Chlorocebus sabaeus MON2 homolog, regulator of endosome-to-Golgi trafficking (MON2) [A0A0D9QWX1]

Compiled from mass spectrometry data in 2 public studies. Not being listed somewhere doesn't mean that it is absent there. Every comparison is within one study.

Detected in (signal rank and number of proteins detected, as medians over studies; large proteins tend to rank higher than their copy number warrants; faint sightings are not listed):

- Vero E6 cells (Chlorocebus sabaeus with Severe acute respiratory syndrome coronavirus 2) | #2000 of 6100 (1 study)
- Vero E6 cells | #2200 of 6100 (1 study)
- COS-7 cells | #3600 of 7900 (1 study)